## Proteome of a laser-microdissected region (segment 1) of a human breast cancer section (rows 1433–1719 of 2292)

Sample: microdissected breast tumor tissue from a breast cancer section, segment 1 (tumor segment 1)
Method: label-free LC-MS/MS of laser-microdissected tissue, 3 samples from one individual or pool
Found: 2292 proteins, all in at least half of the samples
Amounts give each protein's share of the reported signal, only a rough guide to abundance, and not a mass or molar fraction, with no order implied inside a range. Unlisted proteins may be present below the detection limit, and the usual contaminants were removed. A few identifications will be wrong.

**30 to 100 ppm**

| gene | protein |
| --- | --- |
| A1BG | Alpha-1B-glycoprotein |
| ABHD10 | Palmitoyl-protein thioesterase ABHD10, mitochondrial |
| ABI1 | Abl interactor 1 |
| ACADS | Short-chain specific acyl-CoA dehydrogenase, mitochondrial |
| ACAT2 | Acetyl-CoA acetyltransferase, cytosolic |
| ACIN1 | Apoptotic chromatin condensation inducer in the nucleus |
| ACOT13 | Acyl-coenzyme A thioesterase 13 |
| ACTL6A | Actin-like protein 6A |
| ADAM10 | Disintegrin and metalloproteinase domain-containing protein 10 |
| ADD1 | Alpha-adducin |
| ADPRS | ADP-ribosylhydrolase ARH3 |
| ADRM1 | Proteasomal ubiquitin receptor ADRM1 |
| ADSS2 | Adenylosuccinate synthetase isozyme 2 |
| AGT | Angiotensinogen |
| ANXA9 | Annexin A9 |
| AP1G1 | AP-1 complex subunit gamma-1 |
| AP1S1 | AP-1 complex subunit sigma-1A |
| AP2S1 | AP-2 complex subunit sigma |
| AP3B1 | AP-3 complex subunit beta-1 |
| AP3M1 | AP-3 complex subunit mu-1 |
| APIP | Methylthioribulose-1-phosphate dehydratase |
| ARF5 | ADP-ribosylation factor 5 |
| ARF6 | ADP-ribosylation factor 6 |
| ARFGAP2 | ADP-ribosylation factor GTPase-activating protein 2 |
| ARFGEF1 | Brefeldin A-inhibited guanine nucleotide-exchange protein 1 |
| ARFIP2 | Arfaptin-2 |
| ASL | Argininosuccinate lyase |
| ATP6V1H | V-type proton ATPase subunit H |
| BAG1 | BAG family molecular chaperone regulator 1 |
| BCAT2 | Branched-chain-amino-acid aminotransferase, mitochondrial |
| BZW2 | eIF5-mimic protein 1 |
| C1QB | Complement C1q subcomponent subunit B |
| C1QC | Complement C1q subcomponent subunit C |
| C1R | Complement C1r subcomponent |
| C9 | Complement component C9 |
| CAB39 | Calcium-binding protein 39 |
| CAD | Multifunctional protein CAD |
| CBR3 | Carbonyl reductase [NADPH] 3 |
| CD2AP | CD2-associated protein |
| CD5L | CD5 antigen-like |
| CD63 | CD63 antigen |
| CDK5RAP3 | CDK5 regulatory subunit-associated protein 3 |
| CDS2 | Phosphatidate cytidylyltransferase 2 |
| CISD1 | CDGSH iron-sulfur domain-containing protein 1 |
| CLEC11A | C-type lectin domain family 11 member A |
| CLIP1 | CAP-Gly domain-containing linker protein 1 |
| CMAS | N-acylneuraminate cytidylyltransferase |
| COASY | Bifunctional coenzyme A synthase |
| COL5A1 | Collagen alpha-1(V) chain |
| COMP | Cartilage oligomeric matrix protein |
| COPS2 | COP9 signalosome complex subunit 2 |
| COPS3 | COP9 signalosome complex subunit 3 |
| COPS6 | COP9 signalosome complex subunit 6 |
| CORO7 | Coronin-7 |
| COX6C | Cytochrome c oxidase subunit 6C |
| CRK | Adapter molecule crk |
| CROT | Peroxisomal carnitine O-octanoyltransferase |
| CSDE1 | Cold shock domain-containing protein E1 |
| CSK | Tyrosine-protein kinase CSK |
| CST3 | Cystatin-C |
| CTBP1 | C-terminal-binding protein 1 |
| CTBP2 | C-terminal-binding protein 2 |
| CUL3 | Cullin-3 |
| CYCS | Cytochrome c |
| DBN1 | Drebrin |
| DDX19B/DDX19A | ATP-dependent RNA helicase DDX19B |
| DEK | Protein DEK |
| DENR | Density-regulated protein |
| DIAPH1 | Protein diaphanous homolog 1 |
| DLAT | Dihydrolipoyllysine-residue acetyltransferase component of pyruvate dehydrogenase complex, mitochondrial |
| DPM1 | Dolichol-phosphate mannosyltransferase subunit 1 |
| ECHDC3 | Enoyl-CoA hydratase domain-containing protein 3, mitochondrial |
| EFHD1 | EF-hand domain-containing protein D1 |
| EIF2A | Eukaryotic translation initiation factor 2A |
| EIF3J | Eukaryotic translation initiation factor 3 subunit J |
| EIF4B | Eukaryotic translation initiation factor 4B |
| ENDOD1 | Endonuclease domain-containing 1 protein |
| ENTPD5 | Nucleoside diphosphate phosphatase ENTPD5 |
| EPB41L1 | Band 4.1-like protein 1 |
| EPS15L1 | Epidermal growth factor receptor substrate 15-like 1 |
| ERO1A | ERO1-like protein alpha |
| ETHE1 | Persulfide dioxygenase ETHE1, mitochondrial |
| FAM3C | Protein FAM3C |
| FBLN2 | Fibulin-2 |
| FKBP10 | Peptidyl-prolyl cis-trans isomerase FKBP10 |
| FKBP2 | Peptidyl-prolyl cis-trans isomerase FKBP2 |
| FLOT2 | Flotillin-2 |
| GART | Trifunctional purine biosynthetic protein adenosine-3 |
| GATM | Glycine amidinotransferase, mitochondrial |
| GDPD3 | Lysophospholipase D GDPD3 |
| GFRA1 | GDNF family receptor alpha-1 |
| GIMAP4 | GTPase IMAP family member 4 |
| GLA | Alpha-galactosidase A |
| GMFB | Glia maturation factor beta |
| GMPS | GMP synthase [glutamine-hydrolyzing] |
| GNAS | Guanine nucleotide-binding protein G(s) subunit alpha isoforms short |
| GNB1 | Guanine nucleotide-binding protein G(I)/G(S)/G(T) subunit beta-1 |
| GNL3 | Guanine nucleotide-binding protein-like 3 |
| GOLGA2 | Golgin subfamily A member 2 |
| GOLM2 | Protein GOLM2 |
| GPRC5A | Retinoic acid-induced protein 3 |
| GPS1 | COP9 signalosome complex subunit 1 |
| GPX4 | Phospholipid hydroperoxide glutathione peroxidase GPX4 |
| HCFC1 | Host cell factor 1 |
| HDHD3 | Haloacid dehalogenase-like hydrolase domain-containing protein 3 |
| HID1 | Protein HID1 |
| HM13 | Signal peptide peptidase |
| HMOX2 | Heme oxygenase 2 |
| HRG | Histidine-rich glycoprotein |
| IFI16 | Gamma-interferon-inducible protein 16 |
| IFIT5 | Interferon-induced protein with tetratricopeptide repeats 5 |
| IGHA2 | Immunoglobulin alpha-2 heavy chain |
| INF2 | Inverted formin-2 |
| IPO4 | Importin-4 |
| IPO9 | Importin-9 |
| ISG20 | Interferon-stimulated gene 20 kDa protein |
| ISOC1 | Isochorismatase domain-containing protein 1 |
| IST1 | IST1 homolog |
| KPNA1 | Importin subunit alpha-5 |
| LAMTOR5 | Ragulator complex protein LAMTOR5 |
| LGALS9/LGALS9B/LGALS9C | Galectin-9 |
| LIG3 | DNA ligase 3 |
| LIN7C/LIN7A | Protein lin-7 homolog C |
| LMCD1 | LIM and cysteine-rich domains protein 1 |
| LRP1 | Prolow-density lipoprotein receptor-related protein 1 |
| LXN | Latexin |
| M6PR | Cation-dependent mannose-6-phosphate receptor |
| MAGOHB/MAGOH | Protein mago nashi homolog 2 |
| MAPK13 | Mitogen-activated protein kinase 13 |
| MAT2B | Methionine adenosyltransferase 2 subunit beta |
| MECP2 | Methyl-CpG-binding protein 2 |
| MEMO1 | Protein MEMO1 |
| MGP | Matrix Gla protein |
| MOGS | Mannosyl-oligosaccharide glucosidase |
| MOV10 | Helicase MOV-10 |
| MRE11 | Double-strand break repair protein MRE11 |
| MRPL12 | Large ribosomal subunit protein bL12m |
| MSI2 | RNA-binding protein Musashi homolog 2 |
| MTAP | S-methyl-5'-thioadenosine phosphorylase |
| MXRA5 | Matrix-remodeling-associated protein 5 |
| MYO18A | Unconventional myosin-XVIIIa |
| MZB1 | Marginal zone B- and B1-cell-specific protein |
| NAA15 | N-alpha-acetyltransferase 15, NatA auxiliary subunit |
| NAE1 | NEDD8-activating enzyme E1 regulatory subunit |
| NCOA5 | Nuclear receptor coactivator 5 |
| NCSTN | Nicastrin |
| NDUFA5 | NADH dehydrogenase [ubiquinone] 1 alpha subcomplex subunit 5 |
| NDUFA8 | NADH dehydrogenase [ubiquinone] 1 alpha subcomplex subunit 8 |
| NDUFB4 | NADH dehydrogenase [ubiquinone] 1 beta subcomplex subunit 4 |
| NDUFB7 | NADH dehydrogenase [ubiquinone] 1 beta subcomplex subunit 7 |
| NDUFB9 | NADH dehydrogenase [ubiquinone] 1 beta subcomplex subunit 9 |
| NENF | Neudesin |
| NES | Nestin |
| NFKB2 | Nuclear factor NF-kappa-B p100 subunit |
| NIPSNAP2 | Protein NipSnap homolog 2 |
| NIPSNAP3A | Protein NipSnap homolog 3A |
| NIT1 | Deaminated glutathione amidase |
| NUBP1 | Cytosolic Fe-S cluster assembly factor NUBP1 |
| NUDT4/NUDT4B | Diphosphoinositol polyphosphate phosphohydrolase 2 |
| NUDT5 | ADP-sugar pyrophosphatase |
| OCIAD2 | OCIA domain-containing protein 2 |
| ODR4 | Protein odr-4 homolog |
| OGFR | Opioid growth factor receptor |
| OLFML3 | Olfactomedin-like protein 3 |
| OXSR1 | Serine/threonine-protein kinase OSR1 |
| P3H1 | Prolyl 3-hydroxylase 1 |
| PACSIN2 | Protein kinase C and casein kinase substrate in neurons protein 2 |
| PARVA | Alpha-parvin |
| PAXX | Protein PAXX |
| PCBD2 | Pterin-4-alpha-carbinolamine dehydratase 2 |
| PCYT1A/PCYT1B | Choline-phosphate cytidylyltransferase A |
| PDXK | Pyridoxal kinase |
| PFDN5 | Prefoldin subunit 5 |
| PICALM | Phosphatidylinositol-binding clathrin assembly protein |
| PITPNB | Phosphatidylinositol transfer protein beta isoform |
| PLA2G4B | Cytosolic phospholipase A2 beta |
| PLBD1 | Phospholipase B-like 1 |
| PLPBP | Pyridoxal phosphate homeostasis protein |
| PODN | Podocan |
| PPM1G | Protein phosphatase 1G |
| PSAPL1 | Proactivator polypeptide-like 1 |
| PSMB5 | Proteasome subunit beta type-5 |
| PTGES | Prostaglandin E synthase |
| PTK2 | Focal adhesion kinase 1 |
| PTPN6 | Tyrosine-protein phosphatase non-receptor type 6 |
| PYCR3 | Pyrroline-5-carboxylate reductase 3 |
| RAB25 | Ras-related protein Rab-25 |
| RAB3D | Ras-related protein Rab-3D |
| RABEP1 | Rab GTPase-binding effector protein 1 |
| RANBP3 | Ran-binding protein 3 |
| RANGAP1 | Ran GTPase-activating protein 1 |
| RAP1GDS1 | Rap1 GTPase-GDP dissociation stimulator 1 |
| RBBP9 | Serine hydrolase RBBP9 |
| RBM25 | RNA-binding protein 25 |
| RBM4/RBM4B | RNA-binding protein 4 |
| RBM47 | RNA-binding protein 47 |
| RCN2 | Reticulocalbin-2 |
| RIC8A | Chaperone Ric-8A |
| RMND1 | Required for meiotic nuclear division protein 1 homolog |
| RPA1 | Replication protein A 70 kDa DNA-binding subunit |
| RPA3 | Replication protein A 14 kDa subunit |
| RPS28 | Small ribosomal subunit protein eS28 |
| RSL1D1 | Ribosomal L1 domain-containing protein 1 |
| RTCA | RNA 3'-terminal phosphate cyclase |
| RTN3 | Reticulon-3 |
| RUFY1 | RUN and FYVE domain-containing protein 1 |
| SACM1L | Phosphatidylinositol-3-phosphatase SAC1 |
| SAE1 | SUMO-activating enzyme subunit 1 |
| SBDS | Ribosome maturation protein SBDS |
| SCAMP1 | Secretory carrier-associated membrane protein 1 |
| SCGB1D2 | Secretoglobin family 1D member 2 |
| SEC11A | Signal peptidase complex catalytic subunit SEC11A |
| SEC16A | Protein transport protein Sec16A |
| SEC24D | Protein transport protein Sec24D |
| SEC63 | Translocation protein SEC63 homolog |
| SEPHS1 | Selenide, water dikinase 1 |
| SERPINA12 | Serpin A12 |
| SERPINB13 | Serpin B13 |
| SERPINB2 | Plasminogen activator inhibitor 2 |
| SERPINB9 | Serpin B9 |
| SF1 | Splicing factor 1 |
| SFXN2 | Sideroflexin-2 |
| SGTA | Small glutamine-rich tetratricopeptide repeat-containing protein alpha |
| SH3GLB1 | Endophilin-B1 |
| SHMT2 | Serine hydroxymethyltransferase, mitochondrial |
| SKIC8 | Superkiller complex protein 8 |
| SLC25A4 | ADP/ATP translocase 1 |
| SLC3A2 | Amino acid transporter heavy chain SLC3A2 |
| SLIRP | SRA stem-loop-interacting RNA-binding protein, mitochondrial |
| SLK | STE20-like serine/threonine-protein kinase |
| SMC1A | Structural maintenance of chromosomes protein 1A |
| SMU1 | WD40 repeat-containing protein SMU1 |
| SNAP23 | Synaptosomal-associated protein 23 |
| SNRPG/SNRPGP15 | Small nuclear ribonucleoprotein G |
| SNX3 | Sorting nexin-3 |
| SON | Protein SON |
| SPARC | SPARC |
| SPTLC1 | Serine palmitoyltransferase 1 |
| SQSTM1 | Sequestosome-1 |
| SRSF10 | Serine/arginine-rich splicing factor 10 |
| SRSF6 | Serine/arginine-rich splicing factor 6 |
| STAU1 | Double-stranded RNA-binding protein Staufen homolog 1 |
| STK24 | Serine/threonine-protein kinase 24 |
| STX7 | Syntaxin-7 |
| SULT1A1/SULT1A2 | Sulfotransferase 1A1 |
| SUMF2 | Inactive C-alpha-formylglycine-generating enzyme 2 |
| SWAP70 | Switch-associated protein 70 |
| SYPL1 | Synaptophysin-like protein 1 |
| TBC1D9 | TBC1 domain family member 9 |
| TBCB | Tubulin-folding cofactor B |
| THOP1 | Thimet oligopeptidase |
| THUMPD1 | THUMP domain-containing protein 1 |
| TIAL1/TIA1 | Nucleolysin TIAR |
| TIMM13 | Mitochondrial import inner membrane translocase subunit Tim13 |
| TMEM87A | Transmembrane protein 87A |
| TMT1A | Thiol S-methyltransferase TMT1A |
| TMX1 | Thioredoxin-related transmembrane protein 1 |
| TOM1 | Target of Myb1 membrane trafficking protein |
| TOMM40 | Mitochondrial import receptor subunit TOM40 homolog |
| TOR1AIP1 | Torsin-1A-interacting protein 1 |
| TP53BP1 | TP53-binding protein 1 |
| TP53I11 | Tumor protein p53-inducible protein 11 |
| TRIP6 | Thyroid receptor-interacting protein 6 |
| TRMT112 | Multifunctional methyltransferase subunit TRM112-like protein |
| TXNRD1 | Thioredoxin reductase 1, cytoplasmic |
| U2AF1/U2AF1L4 | Splicing factor U2AF 35 kDa subunit |
| UBA3 | NEDD8-activating enzyme E1 catalytic subunit |
| UBA5 | Ubiquitin-like modifier-activating enzyme 5 |
| UBE2H | Ubiquitin-conjugating enzyme E2 H |
| UCHL1 | Ubiquitin carboxyl-terminal hydrolase isozyme L1 |
| UCHL3 | Ubiquitin carboxyl-terminal hydrolase isozyme L3 |
| UFC1 | Ubiquitin-fold modifier-conjugating enzyme 1 |
| UFM1 | Ubiquitin-fold modifier 1 |
| UMPS | Uridine 5'-monophosphate synthase |
| UQCRB | Cytochrome b-c1 complex subunit 7 |
| UQCRH | Cytochrome b-c1 complex subunit 6, mitochondrial |
| VAMP3 | Vesicle-associated membrane protein 3 |
| VAMP8 | Vesicle-associated membrane protein 8 |
| VBP1 | Prefoldin subunit 3 |
| VIL1 | Villin-1 |
| VPS29 | Vacuolar protein sorting-associated protein 29 |
| VPS4B | Vacuolar protein sorting-associated protein 4B |
| WDR18 | WD repeat-containing protein 18 |
| XPO7 | Exportin-7 |
| YTHDF3 | YTH domain-containing family protein 3 |
| ZC3HAV1 | Zinc finger CCCH-type antiviral protein 1 |
| ZNF207 | BUB3-interacting and GLEBS motif-containing protein ZNF207 |